# ACF4, Assembly-complementing factor 4, Saccharomyces cerevisiae [P47129]

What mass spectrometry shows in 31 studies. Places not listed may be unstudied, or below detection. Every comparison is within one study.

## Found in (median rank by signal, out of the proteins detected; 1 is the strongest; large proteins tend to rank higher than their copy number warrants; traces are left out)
  cultured cells  no. 2300 of 3900 (20 studies, middle half 2000 to 2600)

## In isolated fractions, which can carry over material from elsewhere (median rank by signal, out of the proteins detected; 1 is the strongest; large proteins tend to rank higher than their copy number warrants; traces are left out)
  cultured cells, chromatin  no. 1400 of 4600 (1 study)

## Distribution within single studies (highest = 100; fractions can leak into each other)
  fractions of cultured cells: 30 kDa filter retentate 100, 50 kDa filter retentate 58, 100 kDa filter retentate 25
  fractions of cultured cells: 24,000 g pellet 100, 12,000 g pellet 82, 78,000 g pellet 50, 6,000 g pellet 36, down to 3,000 g pellet 27

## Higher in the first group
  haploid Saccharomyces cerevisiae cells grown in SCD medium; antimycin A vs no antimycin A, 20 h glucose starvation: 2.2x (n=4)

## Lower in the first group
  chromatin fraction of alpha-factor G1-arrested Saccharomyces cerevisiae cells; Zeocin vs untreated, in wild-type cells: 1.4x (n=3)

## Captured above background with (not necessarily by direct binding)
  anti-GFP pull-downs from rapamycin-treated Saccharomyces cerevisiae cells; eGFP-Atg8 pull-down (wild-type Ede1) vs untagged control: 6.3x (n=4)
  anti-GFP pull-downs from rapamycin-treated Saccharomyces cerevisiae cells; eGFP-Atg8 pull-down (Ede1 AIM mutant) vs untagged control: 3.9x (n=4)
  anti-GFP pull-downs from rapamycin-treated Saccharomyces cerevisiae cells; eGFP-Atg8 pull-down vs untagged control: 3.5x (n=4)
  streptavidin pull-downs from Saccharomyces cerevisiae cells overexpressing Pex3 under the TEF1 promoter, grown in YPAD with biotin; Pex3-TurboID pull-down vs control without TurboID, both with 100 µM biotin for 3 h: quantified only in Pex3-TurboID (n=3)
  streptavidin pull-downs of desthiobiotin-labeled proteins from Saccharomyces cerevisiae cells; DestniID-Odc1 proximity labeling vs empty-vector control: quantified only in DestniID-Odc1 (n=3)

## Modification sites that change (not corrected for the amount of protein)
  S156 phosphorylation (P47129): Saccharomyces cerevisiae wild-type cells grown in synthetic dextrose complete medium; nitrogen starvation vs exponential growth, wild type: 2x lower (n=6)
  S165 phosphorylation (P47129): Saccharomyces cerevisiae cells grown in SD medium; heat shock vs exponential growth, both untreated: quantified only in exponential untreated (n=3)
  S165 phosphorylation (P47129): Saccharomyces cerevisiae BY4741 cells; starvation vs exponential growth: 4.1x lower (n=2)
  S208 phosphorylation (P47129): Saccharomyces cerevisiae wild-type cells grown in synthetic dextrose complete medium; nitrogen starvation vs exponential growth, wild type: 7.1x higher (n=6)
  S211 phosphorylation (P47129): Saccharomyces cerevisiae wild-type cells grown in synthetic dextrose complete medium; nitrogen starvation vs exponential growth, wild type: 4.5x higher (n=6)
  S44 phosphorylation (P47129): Saccharomyces cerevisiae BY4741 cells; starvation vs exponential growth: 9.4x lower (n=2)
  S62 phosphorylation (P47129): Saccharomyces cerevisiae cells grown in SD medium; PKA inhibitor vs untreated, in exponential growth: 2.8x lower (n=3)
  S62 phosphorylation (P47129): Saccharomyces cerevisiae cells grown in SD medium; 8 days of starvation vs exponential growth, both untreated: 6.6x lower (n=3)
  S62 phosphorylation (P47129): Saccharomyces cerevisiae BY4741 cells; starvation vs exponential growth: 18x lower (n=2)
  S71 phosphorylation (P47129): Saccharomyces cerevisiae cells grown in SD medium; 8 days of starvation vs exponential growth, both untreated: 2.6x lower (n=3)
  S71 phosphorylation (P47129): Saccharomyces cerevisiae BY4741 cells; starvation vs exponential growth: 3.6x lower (n=2)
  S74 phosphorylation (P47129): Saccharomyces cerevisiae cells grown in SD medium; heat shock vs exponential growth, both untreated: 3.1x lower (n=3)
  S74 phosphorylation (P47129): Saccharomyces cerevisiae BY4741 cells; starvation vs exponential growth: quantified only in Exponential (n=2)
  S9 phosphorylation (P47129): Saccharomyces cerevisiae cells grown in synthetic dextrose complete medium; rim15 deletion vs wild type, both treated with rapamycin for 1 h: 4.9x lower (n=3)
  S9 phosphorylation (P47129): Saccharomyces cerevisiae cells grown in SD medium; heat shock vs exponential growth, both untreated: quantified only in exponential untreated (n=3)
  T239 phosphorylation (P47129): Saccharomyces cerevisiae cells grown in SD medium; 8 days of starvation vs exponential growth, both untreated: 3.5x higher (n=3)
  T239 phosphorylation (P47129): Saccharomyces cerevisiae wild-type cells grown in synthetic dextrose complete medium; nitrogen starvation vs exponential growth, wild type: 1.7x lower (n=6)
  T239 phosphorylation (P47129): Saccharomyces cerevisiae BY4741 cells; starvation vs exponential growth: 2.9x higher (n=2)
  T49 phosphorylation (P47129): W303 Saccharomyces cerevisiae cells synchronized in G1 with alpha factor and released; nocodazole mitotic arrest (90 min) vs early S-phase (30 min) after release from G1: 1.4x higher (n=3)
  T49 phosphorylation (P47129): Saccharomyces cerevisiae BY4741 cells; starvation vs exponential growth: quantified only in Exponential (n=2)